# Gallus gallus MFF (Mitochondrial fission factor) [A0A1D5PBQ1]

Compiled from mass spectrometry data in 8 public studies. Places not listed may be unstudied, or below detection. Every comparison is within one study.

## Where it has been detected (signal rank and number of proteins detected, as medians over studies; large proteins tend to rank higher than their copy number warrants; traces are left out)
* brain: rank 1600 of 6300 (1 study)
* liver: rank 1800 of 5300 (1 study)
* midbrain: rank 2100 of 5800 (1 study)
* DT40 cells: rank 2300 of 5100 (2 studies, 2200 to 2300)
* chondrogenic micromass culture: rank 3300 of 5900 (1 study)
* bursa of Fabricius (Gallus gallus with Reticuloendotheliosis virus): rank 3200 of 5600 (1 study)

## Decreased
* chondrogenic micromass cultures from chicken embryonic limb bud chondroprogenitor cells | day 15 vs day 1 of chondrogenic culture | quantified only in Day 1 (n=3)
* chondrogenic micromass cultures from chicken embryonic limb bud chondroprogenitor cells | day 6 vs day 1 of chondrogenic culture | quantified only in Day 1 (n=3)

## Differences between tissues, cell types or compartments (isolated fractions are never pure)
* Gallus gallus embryo cells | migrasomes (trypsin) vs cell body | 2.7× higher (n=2)